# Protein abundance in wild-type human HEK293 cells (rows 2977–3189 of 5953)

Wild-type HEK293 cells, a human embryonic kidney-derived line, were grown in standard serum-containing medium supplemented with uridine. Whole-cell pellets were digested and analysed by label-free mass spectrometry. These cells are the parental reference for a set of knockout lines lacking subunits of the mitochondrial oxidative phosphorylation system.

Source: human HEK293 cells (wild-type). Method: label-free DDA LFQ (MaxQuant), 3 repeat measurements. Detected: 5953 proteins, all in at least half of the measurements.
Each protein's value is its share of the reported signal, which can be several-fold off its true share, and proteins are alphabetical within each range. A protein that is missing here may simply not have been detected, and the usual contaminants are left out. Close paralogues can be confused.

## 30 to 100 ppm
ABHD11 (sn-1-specific diacylglycerol lipase ABHD11); ACO1 (Cytoplasmic aconitate hydratase); ACSF3 (Malonate--CoA ligase ACSF3, mitochondrial); ADD3 (Gamma-adducin); AGTRAP (Type-1 angiotensin II receptor-associated protein); ALG8 (Dolichyl pyrophosphate Glc1Man9GlcNAc2 alpha-1,3-glucosyltransferase); APPL1 (DCC-interacting protein 13-alpha); ARFGAP1 (ADP-ribosylation factor GTPase-activating protein 1); ARG2 (Arginase-2, mitochondrial); ARHGAP17 (Rho GTPase-activating protein 17); ARHGEF1 (Rho guanine nucleotide exchange factor 1); ASCC2 (Activating signal cointegrator 1 complex subunit 2); ATG3 (Ubiquitin-like-conjugating enzyme ATG3); ATG5 (Autophagy protein 5); BAG3 (BAG family molecular chaperone regulator 3).
BAIAP2 (BAR/IMD domain-containing adapter protein 2); BCAT1 (Branched-chain-amino-acid aminotransferase, cytosolic); BCR (Breakpoint cluster region protein); BCS1L (Mitochondrial chaperone BCS1); BPNT2 (Golgi-resident adenosine 3',5'-bisphosphate 3'-phosphatase); BRCC3 (Lys-63-specific deubiquitinase BRCC36); BRD3 (Bromodomain-containing protein 3); BRK1 (Protein BRICK1); BTN2A1 (Butyrophilin subfamily 2 member A1); CALCOCO2 (Calcium-binding and coiled-coil domain-containing protein 2); CCDC117 (Coiled-coil domain-containing protein 117); CCDC50 (Coiled-coil domain-containing protein 50); CCDC6 (Coiled-coil domain-containing protein 6); CCDC97 (Coiled-coil domain-containing protein 97); CD44 (CD44 antigen).
CD55 (Complement decay-accelerating factor); CDCA8 (Borealin); CENPH (Centromere protein H); CEP112 (Centrosomal protein of 112 kDa); CHRAC1 (Chromatin accessibility complex protein 1); CLN3 (Battenin); CLN6 (Ceroid-lipofuscinosis neuronal protein 6); COPS9 (COP9 signalosome complex subunit 9); COX11 (Cytochrome c oxidase assembly protein COX11, mitochondrial); CUL2 (Cullin-2); CWC27 (Spliceosome-associated protein CWC27 homolog); DCP1A (mRNA-decapping enzyme 1A); DHX16 (Pre-mRNA-splicing factor ATP-dependent RNA helicase DHX16); DIP2C (Disco-interacting protein 2 homolog C); DNAJC3 (DnaJ homolog subfamily C member 3).
DPAGT1 (UDP-N-acetylglucosamine--dolichyl-phosphate N-acetylglucosaminephosphotransferase); DPF2 (Zinc finger protein ubi-d4); ECD (Protein ecdysoneless homolog); ECHDC1 (Ethylmalonyl-CoA decarboxylase); EFL1 (Elongation factor-like GTPase 1); EFNB1 (Ephrin-B1); EHMT2 (Histone-lysine N-methyltransferase EHMT2); EIF2A (Eukaryotic translation initiation factor 2A); EIF2B4 (Translation initiation factor eIF2B subunit delta); ELOA (Elongin-A); ELP1 (Elongator complex protein 1); EML2 (Echinoderm microtubule-associated protein-like 2); EP300 (Histone acetyltransferase p300); EXOC2 (Exocyst complex component 2); FAM120A (Constitutive coactivator of PPAR-gamma-like protein 1).
FAM177A1 (Protein FAM177A1); FLII (Protein flightless-1 homolog); FNDC3A (Fibronectin type-III domain-containing protein 3A); G6PC3 (Glucose-6-phosphatase 3); GABPA (GA-binding protein alpha chain); GCA (Grancalcin); GCC1 (GRIP and coiled-coil domain-containing protein 1); GCLM (Glutamate--cysteine ligase regulatory subunit); GEMIN6 (Gem-associated protein 6); GGA1 (ADP-ribosylation factor-binding protein GGA1); GHDC (GH3 domain-containing protein); GINS3 (DNA replication complex GINS protein PSF3); GNAI1 (Guanine nucleotide-binding protein G(i) subunit alpha-1); GNPAT (Dihydroxyacetone phosphate acyltransferase); GNPNAT1 (Glucosamine 6-phosphate N-acetyltransferase).
GOLM1 (Golgi membrane protein 1); GPX4 (Phospholipid hydroperoxide glutathione peroxidase GPX4); GTF2B (Transcription initiation factor IIB); GTPBP3 (5-taurinomethyluridine-[tRNA] synthase subunit GTPB3, mitochondrial); GUSB (Beta-glucuronidase); HAUS6 (HAUS augmin-like complex subunit 6); HERC2 (E3 ubiquitin-protein ligase HERC2); HGH1 (Protein HGH1 homolog); HPCAL1 (Hippocalcin-like protein 1); HSDL1 (Inactive hydroxysteroid dehydrogenase-like protein 1); ITGA5 (Integrin alpha-5); KAT7 (Histone acetyltransferase KAT7); KYAT3 (Kynurenine--oxoglutarate transaminase 3); LARP4B (La-related protein 4B); LARS2 (Leucine--tRNA ligase, mitochondrial).
LLGL1 (Lethal(2) giant larvae protein homolog 1); LRP2 (Low-density lipoprotein receptor-related protein 2); LYPLAL1 (Lysophospholipase-like protein 1); LYRM2 (LYR motif-containing protein 2); LYRM4 (LYR motif-containing protein 4); MAP2K3 (Dual specificity mitogen-activated protein kinase kinase 3); MAP2K4 (Dual specificity mitogen-activated protein kinase kinase 4); MAPK14 (Mitogen-activated protein kinase 14); MBD3 (Methyl-CpG-binding domain protein 3); MCRIP1 (Mapk-regulated corepressor-interacting protein 1); MEA1 (Male-enhanced antigen 1); MEN1 (Menin); MEPCE (7SK snRNA methylphosphate capping enzyme); MICB (MHC class I polypeptide-related sequence B); MKRN2 (E3 ubiquitin-protein ligase makorin-2).
MOSPD2 (Motile sperm domain-containing protein 2); MPHOSPH8 (M-phase phosphoprotein 8); MRM1 (rRNA methyltransferase 1, mitochondrial); MRPL18 (Large ribosomal subunit protein uL18m); MRPL51 (Large ribosomal subunit protein mL51); MRRF (Ribosome-recycling factor, mitochondrial); MT-ND5 (NADH-ubiquinone oxidoreductase chain 5); MTARC2 (Mitochondrial amidoxime reducing component 2); NAA20 (N-alpha-acetyltransferase 20); NELFA (Negative elongation factor A); NKX2-4/NKX2-1 (Homeobox protein Nkx-2.4); NT5C3B (7-methylguanosine phosphate-specific 5'-nucleotidase); NUP37 (Nucleoporin Nup37); ORC2 (Origin recognition complex subunit 2); P3H4 (Endoplasmic reticulum protein SC65).
PAPOLA (Poly(A) polymerase alpha); PAXBP1 (PAX3- and PAX7-binding protein 1); PBDC1 (Protein PBDC1); PDZD11 (PDZ domain-containing protein 11); PEX11B (Peroxisomal membrane protein 11B); PEX5 (Peroxisomal targeting signal 1 receptor); PHF10 (PHD finger protein 10); PIP4P1 (Type 1 phosphatidylinositol 4,5-bisphosphate 4-phosphatase); PLPBP (Pyridoxal phosphate homeostasis protein); PMM2 (Phosphomannomutase 2); PODXL2 (Podocalyxin-like protein 2); POLD1 (DNA polymerase delta catalytic subunit); POLD2 (DNA polymerase delta subunit 2); POLR2D (DNA-directed RNA polymerase II subunit RPB4); POM121C (Nuclear envelope pore membrane protein POM 121C).
PPP3R1 (Calcineurin subunit B type 1); PPWD1 (Peptidylprolyl isomerase domain and WD repeat-containing protein 1); PREPL (Prolyl endopeptidase-like); PRIM2 (DNA primase large subunit); PRKAB1 (5'-AMP-activated protein kinase subunit beta-1); PRPF38B (Pre-mRNA-splicing factor 38B); PYCR3 (Pyrroline-5-carboxylate reductase 3); QTRT1 (Queuine tRNA-ribosyltransferase catalytic subunit 1); RAB11FIP1 (Rab11 family-interacting protein 1); RAB13 (Ras-related protein Rab-13); RAB29 (Ras-related protein Rab-7L1); RAB3GAP1 (Rab3 GTPase-activating protein catalytic subunit); RAB3GAP2 (Rab3 GTPase-activating protein non-catalytic subunit); RABAC1 (Prenylated Rab acceptor protein 1); RABGGTA (Geranylgeranyl transferase type-2 subunit alpha).
RAMACL (RNA guanine-N7 methyltransferase-activating subunit-like protein); RAP1GDS1 (Rap1 GTPase-GDP dissociation stimulator 1); RBM19 (Probable RNA-binding protein 19); REPS1 (RalBP1-associated Eps domain-containing protein 1); RHEB (GTP-binding protein Rheb); SCIN (Scinderin); SEL1L (Protein sel-1 homolog 1); SEPTIN8 (Septin-8); SGTB (Small glutamine-rich tetratricopeptide repeat-containing protein beta); SH3GLB2 (Endophilin-B2); SLC30A1 (Proton-coupled zinc antiporter SLC30A1); SLC35B2 (Adenosine 3'-phospho 5'-phosphosulfate transporter 1); SLC35F6 (Solute carrier family 35 member F6); SLC39A10 (Zinc transporter ZIP10); SLC44A1 (Choline transporter-like protein 1).
SLFN11 (Schlafen family member 11); SLU7 (Pre-mRNA-splicing factor SLU7); SMAD5 (Mothers against decapentaplegic homolog 5); SMARCAD1 (SWI/SNF-related matrix-associated actin-dependent regulator of chromatin subfamily A containing DEAD/H box 1); SP1 (Transcription factor Sp1); SPC25 (Kinetochore protein Spc25); SPINT2 (Kunitz-type protease inhibitor 2); SPTLC2 (Serine palmitoyltransferase 2); SRC (Proto-oncogene tyrosine-protein kinase Src); SRFBP1 (Serum response factor-binding protein 1); SRPK2 (SRSF protein kinase 2); STOM (Stomatin); STRN4 (Striatin-4); SURF6 (Surfeit locus protein 6); SUV39H1 (Histone-lysine N-methyltransferase SUV39H1).
SUZ12 (Polycomb protein SUZ12); TAPBP (Tapasin); TCF20 (Transcription factor 20); TERF2IP (Telomeric repeat-binding factor 2-interacting protein 1); TFAP4 (Transcription factor AP-4); TFB1M (Dimethyladenosine transferase 1, mitochondrial); THEM6 (Protein THEM6); TIGAR (Fructose-2,6-bisphosphatase TIGAR); TIMM17A (Mitochondrial import inner membrane translocase subunit Tim17-A); TIMM22 (Mitochondrial import inner membrane translocase subunit Tim22); TMEM160 (Transmembrane protein 160); TMEM165 (Putative divalent cation/proton antiporter TMEM165); TMEM192 (Transmembrane protein 192); TMEM63B (Mechanosensitive cation channel TMEM63B); TMX2 (Thioredoxin-related transmembrane protein 2).
TNPO2 (Transportin-2); TOLLIP (Toll-interacting protein); TOR1A (Torsin-1A); TRIR (Telomerase RNA component interacting RNase); TRMT1L (tRNA (guanine(27)-N(2))-dimethyltransferase); TTC9C (Tetratricopeptide repeat protein 9C); TXNDC9 (Thioredoxin domain-containing protein 9); UAP1 (UDP-N-acetylhexosamine pyrophosphorylase); UBAP2 (Ubiquitin-associated protein 2); UBE2C (Ubiquitin-conjugating enzyme E2 C); VARS2 (Valine--tRNA ligase, mitochondrial); VPS11 (Vacuolar protein sorting-associated protein 11 homolog); WRNIP1 (ATPase WRNIP1); XPO7 (Exportin-7); ZCCHC3 (Zinc finger CCHC domain-containing protein 3).
ZNF384 (Zinc finger protein 384); ZNF592 (Zinc finger protein 592); ZNF830 (Zinc finger protein 830).